# MSJ1.11 (Nuclear protein-like), Arabidopsis thaliana

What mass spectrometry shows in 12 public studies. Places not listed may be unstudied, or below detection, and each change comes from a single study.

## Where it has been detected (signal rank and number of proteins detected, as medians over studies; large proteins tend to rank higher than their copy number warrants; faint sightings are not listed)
  mature pollen	#1100 of 3700 (1 study)
  seed	#2100 of 7800 (1 study)
  whole plant	#2800 of 10000 (1 study)
  seedling	#2100 of 3400 (4 studies, 1500 to 3000)

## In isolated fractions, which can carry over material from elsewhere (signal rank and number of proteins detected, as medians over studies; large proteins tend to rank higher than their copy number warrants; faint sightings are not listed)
  inflorescence, nuclei-enriched extract	#300 of 3200 (1 study)
  leaf nuclei, nuclear extract	#220 of 1600 (1 study)
  seed, polysomes	#870 of 5300 (1 study)
  seed, monosomes	#1100 of 6300 (1 study)
  cell suspension culture, soluble fraction	#1400 of 6000 (1 study)

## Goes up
  seeds of Arabidopsis thaliana accession Cvi-0 | imbibed (48 h) vs after-ripened seeds, monosomal fraction | 2.6-fold (n=3)

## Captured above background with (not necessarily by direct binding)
  formaldehyde-crosslinked seedlings of Arabidopsis thaliana, snRNA pull-downs with biotinylated antisense oligonucleotides | U1 snRNA pull-down vs lacZ control oligonucleotide | quantified only in U1 snRNA (n=3)